## Danio rerio ero1a, ERO1-like protein alpha [A0A0H2UJM0]

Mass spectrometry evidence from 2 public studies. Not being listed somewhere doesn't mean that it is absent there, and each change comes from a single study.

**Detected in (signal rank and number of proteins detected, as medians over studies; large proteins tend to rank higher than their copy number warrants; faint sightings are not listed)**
embryo [rank 2200 of 3800 (1 study)]
PAC2 cells [rank 3400 of 6400 (1 study)]

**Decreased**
day 28 (late stationary phase) vs day 4 (early exponential phase), in zebrafish PAC2 embryonic cell line cultured cells: 2.7× (n=3)
day 18 (early stationary phase) vs day 7 (mid-exponential phase), in zebrafish PAC2 embryonic cell line cultured cells: 1.8× (n=3)